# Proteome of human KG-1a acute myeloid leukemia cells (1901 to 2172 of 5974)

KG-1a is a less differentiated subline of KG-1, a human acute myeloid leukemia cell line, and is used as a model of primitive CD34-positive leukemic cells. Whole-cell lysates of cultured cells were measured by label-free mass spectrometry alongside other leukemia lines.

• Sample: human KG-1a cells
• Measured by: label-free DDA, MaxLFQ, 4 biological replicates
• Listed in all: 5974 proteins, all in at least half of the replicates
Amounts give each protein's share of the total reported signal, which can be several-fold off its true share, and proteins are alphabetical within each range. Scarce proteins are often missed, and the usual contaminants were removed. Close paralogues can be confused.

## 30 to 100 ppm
AARS2; ABCF3; ACBD3; ACSL4; ACSS1; ACTR1A; ACTR1B; ADD1; AGO2; ALCAM; ALDH4A1; ALDH6A1; APOL2; APP; ARF6; ARHGAP30; ATG3; ATP6V1G1; BIRC6; BYSL; CAMK2D; CC2D1A; CCDC12; CCDC86.
CD82; CHMP1A; CISD1; CLASP1; COPS5; COX7A2; COX7C; CPD; CROCC; CSTF3; CTCF; CUL4B; CWC15; CYB5A; DAD1; DAP; DCAF1; DCAF13; DCAF7; DCUN1D5; DDRGK1; DDX20; DDX47; DDX56.
DFFA; DHX16; DHX29; DNAJC1; DNAJC2; DOCK10; DPF2; DPYD; DSG2; DTX3L; DUS3L; DYNLRB1; EBP; ECI1; EDC3; EEFSEC; EHD4; EIF2B3; ELAC2; EMD; EMG1; EML3; ERAP1; ERMP1.
ESF1; EXOC2; EXOC5; EXOC7; EXOSC6; EXOSC7; FADD; FAF1; FAF2; FAHD2A; FAM50A; FIP1L1; FKBP11; FNTA; FOXK1; FTO; GABPA; GBP2; GCLC; GFUS; GIT2; GNL1; GNL2; GOLPH3.
GPD1L; GPS1; GSTK1; GTF2F1; GTF3C1; GTF3C5; GTPBP1; GYG1; HECTD1; HIBCH; HIKESHI; HMOX2; HOOK3; HPCAL1; HSDL2; HTT; ILK; INTS3; IRF2BP1; ITGA5; KDM3B; KIF15; KIF4A; KPNA6.
KRR1; LAMTOR5; LARS2; LAT2; LIMA1; LNPK; LRBA; LSM3; LSM7; LSM8; LTN1; LUC7L; LUZP1; MBD3; MCCC1; MCTS1; MFAP1; MORF4L1; MRPL1; MRPL38; MRPS23; MRPS31; MRPS7; MTOR.
MTX1; NCSTN; NDUFA13; NDUFS6; NDUFS7; NDUFV2; NECTIN2; NIPBL; NLN; NMD3; NOB1; NOC4L; NSD3; NTPCR; NUFIP2; NUP188; OSGEP; P3H1; PAFAH1B1; PAXX; PCYT1A; PDCL3; PDE12; PDIA5.
PDXDC1; PELP1; PFDN1; PGP; PGRMC2; PHIP; PI4KA; PLEK; PLIN2; POFUT1; POLDIP2; POLE3; POLR1B; POLRMT; PPAN; PPFIA1; PPIG; PPM1F; PPME1; PPP1R2/PPP1R2B; PPP2R1B; PPP2R5D; PRCP; PRKAR2A.
PRKD2; PSMB6; PSME4; PTGES2; PTPRCAP; PUS7; PYCR1; RAB35; RANBP9; RBBP6; RBM12B; RCOR1; REPS1; RIC8A; RNASEH2C; RNASET2; RNF114; RNF214; RPE; RPF2; RPL7L1; RRP9; RSU1; SCAMP2.
SCRIB; SDF2L1; SEL1L; SERPINH1; SETX; SFXN3; SH3GL1; SIPA1; SLC25A13; SLC4A1AP; SMNDC1; SMPD4; SPART; SQLE; STAG1; STAM; STK24; STRN; SURF4; TBC1D5; TBL2; TELO2; TES; THOC1.
THOC5; TIA1; TIMM10; TKFC; TMEM214; TPP1; TRIP11; TRNT1; TRRAP; UAP1; UAP1L1; UBQLN4; UFD1; UFM1; UPF2; URB1; UTP4; UTP6; UTRN; VPS4A; VPS52; VTA1; WAS; WDR46.
WDR5; WIPF1; WIZ; YME1L1; ZC3H11A; ZC3H14; ZMYM3; ZNF598.